**Schizosaccharomyces pombe SPBC16A3.02c (Zinc-type alcohol dehydrogenase-like protein C16A3.02c) [O42909]**

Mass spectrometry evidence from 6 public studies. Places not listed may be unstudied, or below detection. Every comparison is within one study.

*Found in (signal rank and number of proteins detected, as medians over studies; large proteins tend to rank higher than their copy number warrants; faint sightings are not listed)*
• cultured cells  rank 530 of 1800 (4 studies, 240 to 660)

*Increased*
• Schizosaccharomyces pombe whole-cell lysates; phosphate-free medium for 4 h vs before starvation: 1.7x
• Schizosaccharomyces pombe whole-cell lysates; phosphate-free medium for 8 h vs before starvation: 3.2x
• Schizosaccharomyces pombe whole-cell lysates; phosphate-free medium for 12 h vs before starvation: 3.7x
• Schizosaccharomyces pombe whole-cell lysates; phosphate-free medium for 24 h vs before starvation: 5.1x
• culture medium of Schizosaccharomyces pombe cells grown in defined synthetic medium for 12 h; phosphate starvation for 12 h vs phosphate-replete medium: 6.4x (n=3)